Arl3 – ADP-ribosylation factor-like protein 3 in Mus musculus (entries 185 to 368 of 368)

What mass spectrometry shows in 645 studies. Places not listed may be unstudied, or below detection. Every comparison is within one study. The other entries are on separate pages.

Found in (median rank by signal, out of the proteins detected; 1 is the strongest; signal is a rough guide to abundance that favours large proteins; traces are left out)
• medial prefrontal cortex — no. 1300 of 2400 (1 study)
• spleen — no. 2300 of 7000 (10 studies, middle half 2100 to 2400)
• cerebrospinal fluid — no. 1400 of 2500 (2 studies, 1200 to 1500)
• mixed forebrain culture — no. 1600 of 3300 (1 study)
• left atrium — no. 2000 of 5300 (2 studies, 1400 to 2500)
• femur — no. 1700 of 3700 (2 studies, 700 to 2600)
• podocytes — no. 2000 of 5500 (2 studies, 2000 to 2100)
• macrophages — no. 2000 of 5500 (2 studies, 1500 to 2600)
• Pfa1 embryonic fibroblasts — no. 1200 of 1900 (1 study)
• lymph node T cells — no. 2300 of 7000 (1 study)
• lung — no. 2100 of 5700 (18 studies, middle half 1400 to 2500)
• prefrontal cortex — no. 2100 of 5600 (4 studies, 1200 to 3200)
• spermatogonia — no. 2200 of 5900 (2 studies, 2100 to 2200)
• immortalized macrophages — no. 2000 of 4900 (1 study)
• MEF cells — no. 2000 of 5100 (1 study)
• gastrocnemius muscle — no. 1700 of 3800 (4 studies, 1300 to 2500)
• mIMCD-3 cells — no. 2000 of 5100 (2 studies, 1500 to 2500)
• granulosa cells — no. 1600 of 3200 (1 study)
• back skin — no. 1700 of 3600 (1 study)
• splenic red pulp macrophages — no. 2300 of 6400 (1 study)
• bone marrow — no. 2500 of 7600 (2 studies, 2000 to 3000)
• blood progenitor cells — no. 2600 of 8300 (1 study)
• T cells — no. 2300 of 6100 (3 studies, 1300 to 2600)
• saliva — no. 1500 of 2700 (1 study)
• forearm bone — no. 2400 of 6400 (1 study)
• KPK cells — no. 1800 of 3700 (1 study)
• heart — no. 2000 of 4600 (19 studies, middle half 1700 to 2200)
• bone marrow-derived macrophages — no. 2300 of 6200 (8 studies, middle half 1900 to 2800)
• kidney medullary cells — no. 2000 of 4200 (1 study)
• pelvis — no. 2400 of 6100 (1 study)
• jejunum — no. 2500 of 6700 (2 studies)
• skeletal muscle — no. 1900 of 3700 (11 studies, middle half 1500 to 2100)
• cecum — no. 2000 of 4200 (1 study)
• Ba/F3 cells — no. 2200 of 5300 (2 studies, 1300 to 3200)
• muscle-tendon junction — no. 1800 of 3400 (1 study)
• gastruloids — no. 2200 of 5000 (1 study)
• lung tumor-derived cells — no. 1400 of 2000 (1 study)
• liver — no. 2300 of 5300 (64 studies, middle half 1800 to 2500)
• superior mesenteric artery — no. 1600 of 2400 (1 study)
• mast cells — no. 2600 of 6600 (1 study)
• natural killer cells — no. 2200 of 4600 (1 study)
• activated B cells — no. 2800 of 7800 (2 studies, 2200 to 3500)
• liver sinusoidal endothelial cells — no. 2600 of 6500 (1 study)
• forebrain excitatory neurons — no. 2200 of 4700 (1 study)
• preMegE bone marrow progenitors — no. 2100 of 4200 (1 study)
• heart left ventricle — no. 2000 of 3500 (4 studies, 1400 to 2400)
• sperm — no. 2300 of 4600 (2 studies, 1800 to 2700)
• left ventricle — no. 2300 of 4800 (5 studies, 1600 to 2700)
• reprogrammed hepatocytes — no. 2100 of 3800 (1 study)
• quadriceps muscle — no. 2200 of 4200 (2 studies, 2000 to 2500)
• colon — no. 2900 of 7500 (5 studies, 1200 to 3700)
• Hoxb8-derived neutrophils — no. 2100 of 3900 (1 study)
• hematopoietic progenitor cells — no. 2800 of 6600 (1 study)
• NCU10K cells — no. 2100 of 3600 (1 study)
• E0771 cells — no. 2700 of 6000 (1 study)
• calvaria — no. 2300 of 4600 (1 study)
• sublingual gland — no. 2200 of 3900 (1 study)
• RAW264.7 cells (Mus musculus with Streptococcus suis) — no. 1900 of 2800 (1 study)
• primary hepatocytes — no. 2500 of 4900 (2 studies, 2400 to 2500)
• cardiomyocytes — no. 2700 of 5800 (2 studies, 2500 to 2800)
• gastric epithelial cells — no. 2300 of 4400 (1 study)
• synovial fluid cells — no. 2000 of 3100 (1 study)
• hepatocytes — no. 2200 of 3900 (5 studies, 1200 to 4300)
• intestine — no. 3100 of 7800 (2 studies, 2400 to 3900)
• paw skin — no. 3000 of 6900 (2 studies, 2500 to 3500)
• mesangial cells — no. 2200 of 3500 (1 study)
• B cells — no. 3000 of 6800 (2 studies, 2400 to 3600)
• right ventricle — no. 2600 of 4900 (3 studies, 1700 to 2700)
• preCFU-E bone marrow progenitors — no. 2500 of 4400 (1 study)
• pre-B cells — no. 2100 of 3100 (1 study)
• J774A.1 cells — no. 3000 of 5900 (1 study)
• tendon — no. 2300 of 3600 (1 study)
• glomerular endothelial cells — no. 2400 of 4000 (1 study)
• T-cell blasts — no. 2500 of 4100 (1 study)
• preosteoclasts — no. 2900 of 5600 (1 study)
• activated CD4+ T cells — no. 2700 of 4800 (1 study)
• submandibular gland — no. 2400 of 3900 (1 study)
• naive CD8+ T cells — no. 2700 of 4700 (2 studies, 2400 to 3000)
• lung neutrophils — no. 2500 of 4000 (2 studies, 2400 to 2600)
• spleen B cells — no. 3200 of 5900 (2 studies, 2900 to 3400)
• alveolar macrophages — no. 2600 of 4000 (1 study)
• fetal liver HSPCs — no. 2600 of 3800 (1 study)
• NSC-34 cells — no. 3500 of 6300 (1 study)
• small intestine — no. 3700 of 6000 (2 studies, 3000 to 4300)
• proximal colon — no. 4100 of 5900 (1 study)

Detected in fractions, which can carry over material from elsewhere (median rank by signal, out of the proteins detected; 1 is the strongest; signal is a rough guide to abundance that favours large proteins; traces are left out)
• mesothelial cells, cytosol — no. 85 of 4200 (1 study)
• retina photoreceptor segments, photoreceptor segments — no. 150 of 3000 (1 study)
• cortical neuron neurites, neurites — no. 320 of 4500 (1 study)
• retina, membranes — no. 410 of 4200 (1 study)
• retina outer nuclear layer, outer nuclear layer — no. 360 of 3200 (1 study)
• hippocampus, cytosol — no. 640 of 7800 (1 study)
• mesothelial cells, membranes — no. 570 of 6000 (1 study)
• cortical neuron soma, soma — no. 660 of 5800 (1 study)
• cerebral cortex, cytosol — no. 790 of 8200 (1 study)
• small intestinal epithelial cells, cytosol — no. 690 of 4900 (1 study)
• C2C12 cells, cytoplasm — no. 860 of 6900 (1 study)
• embryonic fibroblasts, cytoplasm — no. 580 of 2000 (1 study)
• frontal cortex, synaptosomes — no. 770 of 3000 (1 study)
• brain, synaptic vesicles — no. 830 of 3100 (1 study)
• astrocytes, culture medium — no. 870 of 3400 (1 study)
• brain microvessels, microvascular fragments — no. 1500 of 9100 (1 study)
• cancer-associated fibroblasts, culture medium — no. 990 of 3400 (1 study)
• bone marrow, cytoplasm — no. 1500 of 7300 (1 study)
• cerebral cortex, synaptosomes — no. 1600 of 8100 (1 study)
• hippocampus, synaptosomes — no. 1700 of 8100 (1 study)
• brain and spinal cord, myelin — no. 1300 of 4400 (1 study)

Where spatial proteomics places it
• cytosol — E14TG2a cells
• cytoplasm — liver

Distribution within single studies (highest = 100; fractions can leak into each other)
• brain 100, kidney 64, liver 33
• thymus 100, kidney 16, spleen 14
• 4-cell embryo 100, morula 89, late 2-cell embryo 88, 8-cell embryo 82, down to blastocyst 31
• cultured microglia 100, BV-2 cells 87, microglia 33
• brain 100, kidney 62, liver 36
• brain 100, skeletal muscle 58, subcutaneous white adipose tissue 57, gonadal adipose tissue 53, down to small intestine 22
• sciatic nerve 100, dorsal spinal cord 64, dorsal root ganglion 44, paw skin 16
• fractions of neural stem cells: cytosol 100, whole 51, nucleus 6
• rod photoreceptors 100, cone photoreceptors 63, retina 30
• fractions of 4T1 cells: large extracellular vesicles 100, small extracellular vesicles 90, blebbisomes 48, 2800 g pellet 42, down to motile vesicles 20

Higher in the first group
• secreted proteins in concentrated culture supernatant of mouse 9091 pancreatic cancer cells; trametinib plus nintedanib (3 days) vs untreated: 2.9-fold (n=3)
• secreted proteins in concentrated culture supernatant of mouse 9091 pancreatic cancer cells; trametinib plus nintedanib (7 days) vs untreated: 2.2-fold (n=3)
• primary B cells from mouse lymph nodes; activated vs naive: 1.9-fold (n=3)
• B cells purified from lymph nodes of adult C57BL/6 mice; anti-CD40 (40 h) vs naive: 1.9-fold (n=3)
• B cells purified from lymph nodes of adult C57BL/6 mice; anti-IgM (40 h) vs naive: 2.9-fold (n=3)
• B cells purified from lymph nodes of adult C57BL/6 mice; anti-IgM + anti-CD40 (40 h) vs naive: 2.8-fold (n=3)
• B cells purified from lymph nodes of adult C57BL/6 mice; anti-IgM + anti-CD40 + IL-4 (40 h) vs naive: 2.7-fold (n=3)
• B cells purified from lymph nodes of adult C57BL/6 mice; anti-IgM + IL-4 (40 h) vs naive: 2-fold (n=3)
• cultured mouse cells with wild-type ZNG1; Beng50 vs untreated, wild-type cells: 1.9-fold (n=4)
• mouse embryonic fibroblasts and early iPSC colonies during reprogramming with Yamanaka factors; day 3 vs day 0 of reprogramming, CYLD-deficient: 1.7-fold (n=3)
• gastrocnemius muscle of adult male mice; COX10 knockout vs wild type: 1.8-fold (n=3)
• NP-40 soluble fraction of left ventricles of 14-17 week old mice; Rbm20 knockout vs wild type: 1.5-fold (n=4)
• hippocampal tissue of adult mice; 3xTg-AD vs non-transgenic, both vehicle-treated, at circadian time CT14: 1.8-fold (n=4)
• whole lenses of postnatal day 1 C57BL/6J mice vs whole lenses of embryonic day 15.5 C57BL/6J mice; postnatal day 1 vs embryonic day 15.5, wild type: 1.5-fold (n=3)
• leukemia stem cell-enriched GFP+Kit+ bone marrow cells from mice transplanted with LSK cells transduced with an oncogene; AML1-ETO-driven vs MLL-AF9-driven leukemia: 3.4-fold (n=4)
• livers of adult female mice after 24 h fasting; hepatocyte Tsc1 knockout with RagA GTP vs wild type: 1.4-fold (n=4)
• liver of mice; long-acting glucagon analogue vs vehicle, chow diet: 1.6-fold (n=4)
• mouse lung tumor-derived cells expressing Eml4-Alk variant 1; lorlatinib vs DMSO: 2.1-fold (n=4)
• mouse macrophages in culture; Neisseria OMVs (50 µg/mL, 24 h) vs PBS: 2-fold (n=3)
• naive CD4+ T cells purified from spleens of mice; 24 h activation with anti-CD3/CD28 vs resting, young mice: 2.2-fold (n=3)
• mouse NIH-3T3 fibroblasts; valinomycin vs vehicle: quantified only in Valinomycin (n=3)
• oocytes isolated from mouse ovaries; postnatal day 15 vs day 10: 2-fold (n=6)
• sorted male germ cells from mouse testis; early pachytene vs zygotene spermatocytes: 2-fold (n=3)
• sorted male germ cells from mouse testis; early diplotene vs late pachytene spermatocytes: 2.1-fold (n=3)

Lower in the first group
• blastocysts from C57BL/6J female x PWK/PhJ male mice, cultured in vitro from 8-cell embryos vs full-grown oocytes of C57BL/6J female mice; blastocyst vs full-grown oocyte: 3.2-fold (n=2)
• brain of C57BL/6J mice; 4 weeks vs 1 week of age: 1.5-fold (n=9)
• mouse embryonic stem cells (E14TG2a) differentiated towards epiblast-like cells; 48 h of epiblast-like cell induction vs untreated: 1.7-fold (n=4)
• mouse embryonic stem cells (E14TG2a) differentiated towards epiblast-like cells; 72 h of epiblast-like cell induction vs untreated: 1.6-fold (n=4)
• mouse E14Tg2a embryonic stem cells; serum/LIF steady state vs 2iL ground state: 1.6-fold (n=3)
• mouse E14Tg2a embryonic stem cells; 2iL to serum/LIF for 3 days vs 2iL: 1.7-fold (n=3)
• epiblast-like cells differentiated for 48 h from mouse J1 embryonic stem cells vs naive mouse J1 embryonic stem cells cultured in 2i/LIF; epiblast-like cells (48 h differentiation) vs naive embryonic stem cells, both wild type: 1.9-fold (n=3)
• immortalized mouse macrophages (wild type); LPS (6 h) vs untreated: 1.6-fold (n=3)
• immortalized mouse macrophages (wild type); LPS (24 h) vs untreated: 1.8-fold (n=3)
• intestinal crypts from 100-day-old Apc+/Min mice; Stard7 intestinal epithelial knockout vs Stard7 floxed control, in Apc+/Min mice: 1.8-fold (n=5)
• intestinal epithelial cells isolated from the colon of mice; wild-type Citrobacter rodentium infection vs uninfected: 2.1-fold (n=2)
• mini-gut organoids grown from mouse Lgr5+ intestinal stem cells in Matrigel; differentiated enterocyte-like state (Wnt inhibition with IWP-2) vs crypt-like state (Wnt stimulation with CHIR99021): 2.5-fold (n=3)
• mini-gut organoids grown in Matrigel from mouse Lgr5+ intestinal stem cells; differentiated (Wnt inhibition, IWP-2) vs crypt-like (Wnt stimulation, CHIR99021): 2.6-fold (n=3)
• liver of mice; HPRT1 DsiRNA lipid nanoparticles vs no lipid nanoparticles, wild type: 2.3-fold (n=3)
• quiescent primary lung fibroblasts from mice, grown to confluence in culture; 32 °C vs 37 °C, both in 350 mOsm/l medium: 1.6-fold (n=2)
• mouse NIH-3T3 fibroblasts; valinomycin with oleic acid vs valinomycin alone: quantified only in Valinomycin (n=3)
• neural retina of mice; AdipoR1 knockout vs wild type: 1.8-fold (n=6)
• retinas of adult C57BL/6J mice; Rho P23H/WT retinitis pigmentosa model vs wild type: 1.5-fold (n=8)
• retina of dark-reared C57BL/6J mice at about postnatal day 37; rd10 retinal degeneration vs wild type, both dark-reared: 1.8-fold (n=4)
• retinas of young adult C57BL/6J mice raised in the dark until P28 then in cyclic light; rd10 retinal degeneration vs wild type: 3.5-fold (n=6)
• back skin of adult mice; imiquimod with vehicle gel vs vehicle gel only: 1.5-fold (n=6)
• testis of 11-month-old male mice; human aromatase overexpression (AROM+) vs wild type: 1.6-fold (n=3)

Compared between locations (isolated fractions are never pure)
• extracellular vesicles from mouse 4T1 breast cancer cells; MoVes vs small EVs: 4-fold lower (n=3)
• extracellular vesicles from mouse 4T1 breast cancer cells; MoVes vs large EVs: 5.8-fold lower (n=3)
• Mus musculus; brain capillary fraction vs whole brain lysate: 6.7-fold lower (n=4)
• Mus musculus; GFP-positive interneurons vs GFP-negative cells, both from sham mice: 2.7-fold higher (n=6)
• Mus musculus; GFP-positive interneurons vs GFP-negative cells, both sham: 2.2-fold lower (n=6)
• Mus musculus; heart vs skeletal muscle: 1.8-fold higher (n=4)
• Mus musculus; kidney vs brain: 1.6-fold lower (n=2)
• Mus musculus nuclear extract; kidney vs liver, ZT4: 4-fold higher (n=3)
• Mus musculus nuclear extract; kidney vs liver, ZT7: 3.8-fold higher (n=3)
• Mus musculus; liver vs brain: 3-fold lower (n=2)
• Mus musculus; liver vs brain: 2.8-fold lower (n=2)
• Mus musculus nuclear extract; lung vs liver, ZT7: 5.2-fold higher (n=3)
• mouse neural stem cells; nucleus vs whole cell input: 7.4-fold lower (n=4)
• mouse neural stem cells; nucleus vs cytosol: 15-fold lower (n=4)
• Mus musculus; pDC vs cDC1: 1.6-fold lower (n=4)
• Mus musculus; outer nuclear layer vs photoreceptor segments, in control mice: 3.1-fold lower (n=6)
• Mus musculus T-cell blasts; exosomes vs parental cell lysate: 1.8-fold higher (n=3)
• Mus musculus; telencephalon vs cerebellum: 1.5-fold lower (n=4)
• Mus musculus; thymus vs spleen: 5.8-fold higher (n=3)